**oga, Protein O-GlcNAcase in Danio rerio**

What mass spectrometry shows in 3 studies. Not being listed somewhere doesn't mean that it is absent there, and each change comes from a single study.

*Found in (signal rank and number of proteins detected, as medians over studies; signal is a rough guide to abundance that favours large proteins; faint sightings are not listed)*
* PAC2 cells | #2200 of 6400 (1 study)
* embryo | #2300 of 3800 (1 study)
* liver | #3200 of 5200 (1 study)

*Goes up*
* zebrafish PAC2 embryonic cell line cultured cells | day 18 (early stationary phase) vs day 7 (mid-exponential phase) | 2x (n=3)